Escherichia coli mqo Malate:quinone oxidoreductase

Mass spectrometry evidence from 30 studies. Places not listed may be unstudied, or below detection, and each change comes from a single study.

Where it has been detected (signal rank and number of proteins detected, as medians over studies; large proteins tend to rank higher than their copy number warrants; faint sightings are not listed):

* cultured cells (Escherichia coli with Escherichia virus T7) [rank 840 of 2700 (1 study)]
* cultured cells [rank 950 of 1900 (23 studies, middle half 710 to 1200)]
* biofilm [rank 1300 of 2600 (1 study)]

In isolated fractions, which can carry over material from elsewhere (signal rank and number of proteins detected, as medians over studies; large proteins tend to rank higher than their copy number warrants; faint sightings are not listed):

* cultured cells, membrane vesicles, gradient fraction 2 [rank 170 of 760 (1 study)]
* cultured cells, membrane vesicles, gradient fraction 3 [rank 340 of 1600 (1 study)]
* cultured cells, membrane vesicles, gradient fraction 4 [rank 460 of 2000 (1 study)]
* cultured cells, membrane vesicles [rank 460 of 1500 (1 study)]
* cultured cells, membrane vesicles, gradient fraction 5 [rank 530 of 2000 (1 study)]
* cultured cells, membranes [rank 540 of 2000 (1 study)]
* cultured cells, membrane vesicles, gradient fraction 6 [rank 570 of 2000 (1 study)]
* cultured cells, membrane vesicles, gradient fraction 7 [rank 580 of 2000 (1 study)]
* cultured cells, membrane vesicles, gradient fraction 8 [rank 580 of 2000 (1 study)]
* cultured cells, insoluble fraction [rank 620 of 2100 (1 study)]

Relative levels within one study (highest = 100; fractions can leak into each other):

* fractions of cultured cells: membrane vesicles, gradient fraction 2 100, membrane vesicles, gradient fraction 3 95, membrane vesicles, gradient fraction 4 82, membrane vesicles, gradient fraction 5 62, down to membrane vesicles 48

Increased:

* ssrA deletion vs wild type, both with pMW118 vector, in Escherichia coli BW25113 cultures carrying the pMW118 vector: 1.6× (n=3)
* editing-deficient IleRS vs wild-type IleRS, both with clpB deletion and no added amino acid, in Escherichia coli K-12 cells: 1.7× (n=4)
* editing-deficient IleRS vs wild-type IleRS, both with clpB deletion and valine added, in Escherichia coli K-12 cells: 1.8× (n=4)
* fur ryhB double deletion vs wild type, aerobic growth, in uropathogenic Escherichia coli CFT073 cells grown in MOPS glucose minimal medium: 4× (n=3)
* aerobic vs anaerobic growth, wild type, in uropathogenic Escherichia coli CFT073 cells grown in MOPS glucose minimal medium: 47× (n=3)
* fur deletion vs wild type, aerobic growth, in Escherichia coli K-12 MG1655 cells grown in MOPS glucose minimal medium: 7.8× (n=3)
* fur ryhB double deletion vs wild type, aerobic growth, in Escherichia coli K-12 MG1655 cells grown in MOPS glucose minimal medium: 2.8× (n=3)
* aerobic vs anaerobic growth, wild type, in Escherichia coli K-12 MG1655 cells grown in MOPS glucose minimal medium: 14× (n=3)
* miaA deletion vs wild type, in extraintestinal pathogenic Escherichia coli strain UTI89 grown in LB to mid-log phase: 1.6× (n=3)
* 5x rnpA49 amplification vs rnpA49 parent, both at 40 C, in Escherichia coli K-12 MG1655 cultures: 1.4× (n=2)
* glucose plus casamino acids vs glucose only, wild type, in Escherichia coli BW25113 cells grown in M9 minimal medium: 2.4× (n=3)
* glucose plus casamino acids vs glucose only, argR deletion, in Escherichia coli BW25113 cells grown in M9 minimal medium: 3.1× (n=3)
* glucose plus casamino acids vs glucose only, strain LY177, in Escherichia coli cells grown in M9 minimal medium: 3.1× (n=3)

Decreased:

* carbon starvation (4 h in M9 salts without carbon) vs exponential growth in LB, in Escherichia coli K-12 cultures grown in LB: quantified only in exponential (n=2)
* exponential phase vs lag phase, in Escherichia coli K-12 DH5α cells grown in M9LB medium: 3× (n=3)
* early stationary phase vs exponential phase, in Escherichia coli K-12 DH5α cells grown in M9LB medium: 2.2× (n=3)
* lon E240K suppressor vs rnpA49 parent, both at 30 C, in Escherichia coli K-12 MG1655 cultures: 1.4× (n=2)
* argR deletion vs wild type, both in glucose, in Escherichia coli BW25113 cells grown in M9 minimal medium: 1.5× (n=3)
* strain LY177 vs strain BW25113, both in glucose, in Escherichia coli cells grown in M9 minimal medium: 1.8× (n=3)
* tolC ybjP double deletion vs wild type, stationary phase, in Escherichia coli BW25113 cells grown in Mueller Hinton broth, stationary phase: quantified only in WT stationary (n=3)
* Resc4 expression vs natural metC expression, in soluble fraction of E. coli delta metC cells grown in minimal medium to stationary phase: 2.7× (n=3)